Mus musculus Dot1l Histone-lysine N-methyltransferase, H3 lysine-79 specific

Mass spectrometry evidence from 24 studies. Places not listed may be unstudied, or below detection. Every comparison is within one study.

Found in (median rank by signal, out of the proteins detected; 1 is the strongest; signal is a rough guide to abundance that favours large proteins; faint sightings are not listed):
  Th17 cells; #3600 of 6000 (1 study)
  B cells; #4100 of 7500 (1 study)
  testis; #4700 of 8300 (2 studies, 2800 to 6600)
  embryonic stem cells; #4500 of 7000 (4 studies, 3000 to 4700)
  CD8+ T cells; #4700 of 7300 (2 studies, 4400 to 5000)
  Th2 cells; #4700 of 7200 (1 study)
  MIN6 cells; #5300 of 8300 (1 study)
  embryonic fibroblasts; #5300 of 7700 (1 study)
  blood progenitor cells; #5700 of 8300 (1 study)

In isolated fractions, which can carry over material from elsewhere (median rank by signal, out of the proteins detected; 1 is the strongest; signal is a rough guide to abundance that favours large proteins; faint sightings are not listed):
  embryonic stem cells, chromatin; #2300 of 7900 (1 study)

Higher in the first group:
  primary B cells from mouse lymph nodes, activated in culture | LPS + IL-4 stimulation vs naive | quantified only in LPS + IL-4 (n=3)
  B cells purified from lymph nodes of adult C57BL/6 mice | anti-CD40 (40 h) vs naive | quantified only in CD40 (n=3)
  B cells purified from lymph nodes of adult C57BL/6 mice | anti-CD40 + IL-4 (40 h) vs naive | quantified only in CD40 + IL-4 (n=3)
  B cells purified from lymph nodes of adult C57BL/6 mice | anti-IgM (40 h) vs naive | quantified only in IgM (n=3)
  B cells purified from lymph nodes of adult C57BL/6 mice | anti-IgM + anti-CD40 (40 h) vs naive | quantified only in IgM + CD40 (n=3); this study has 2 more such comparisons
  CD8+ T cells from wild-type mice | CD3/CD28 stimulation for 48 h vs not stimulated, Foxk1 knockout | 2.2× (n=4)

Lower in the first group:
  in vitro activated cytotoxic T lymphocytes from mouse, maintained in IL-2 | Usp30 knockout vs wild type, IL-2 maintained | 1.6× (n=4)
  cultured primary mouse mast cells | IgE and IL-33 vs untreated | quantified only in untreated (n=4)

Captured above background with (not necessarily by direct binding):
  streptavidin pull-downs from mouse embryonic stem cells expressing a p300 proximity-labelling fusion | biotin-labelled p300 proximity pull-down vs no-biotin control | quantified only in Plus biotin (n=6)

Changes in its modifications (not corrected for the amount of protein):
  S1011 phosphorylation (Q6XZL8): mouse Ba/F3 cells expressing FLT3-ITD with the insertion in the juxtamembrane domain | quizartinib (24 h) vs untreated | 2.9× lower (n=4)
  S1094 phosphorylation (Q6XZL8): Erk1-knockout, Erk2-null mouse embryonic stem cells expressing analogue-sensitive Erk2 Q103A and inducible cRAF-ErT2 | 4OHT induction of cRAF-ErT2 (2 h) vs non-induced, both with DMSO | 1.6× higher (n=3)
  S1105 phosphorylation (Q6XZL8): mouse Ba/F3 cells expressing FLT3-ITD with the insertion in the juxtamembrane domain | quizartinib (24 h) vs untreated | 2.1× lower (n=4)
  S220 phosphorylation (F7CVL0): mouse Ba/F3 pro-B cells expressing JAK2 | ruxolitinib and EPO vs EPO alone, wild-type JAK2 | quantified only in WT RUX+EPO (n=4)
  S567 phosphorylation (F7CVL0): mouse Ba/F3 pro-B cells expressing JAK2 | EPO vs untreated, wild-type JAK2 | quantified only in WT EPO (n=4)
  S619 phosphorylation (F7CVL0): mouse Ba/F3 pro-B cells expressing JAK2 | ruxolitinib and EPO vs EPO alone, wild-type JAK2 | quantified only in WT RUX+EPO (n=4)
  S683 phosphorylation (F7CVL0): mouse Ba/F3 pro-B cells expressing JAK2 | ruxolitinib and EPO vs EPO alone, wild-type JAK2 | 3× lower (n=4)
  S784 phosphorylation (Q6XZL8): mouse embryonic stem cells (E14TG2a) differentiated towards epiblast-like cells | 72 h of epiblast-like cell induction vs untreated | 3.8× lower (n=4)
  S786 phosphorylation (F7CVL0): mouse Ba/F3 pro-B cells expressing JAK2 | JAK2 V617F vs wild-type JAK2, both untreated | 1.5× lower (n=4)
  S888 phosphorylation (F7CVL0): mouse Ba/F3 pro-B cells expressing JAK2 | JAK2 V617F vs wild-type JAK2, both untreated | 2.9× higher (n=4)
  T1009 and/or S1011 phosphorylation (Q6XZL8): mouse 3T3-L1 adipocytes differentiated in culture | dexamethasone vs untreated, both unstimulated | 6.9× lower (n=4)
  T792 phosphorylation (F7CVL0): mouse Ba/F3 pro-B cells expressing JAK2 | JAK2 V617F vs wild-type JAK2, both untreated | quantified only in V617F untreated (n=4)
  Y459 phosphorylation (Q6XZL8): mouse embryonic stem cells (E14TG2a) differentiated towards epiblast-like cells | 72 h of epiblast-like cell induction vs untreated | 2.5× lower (n=4)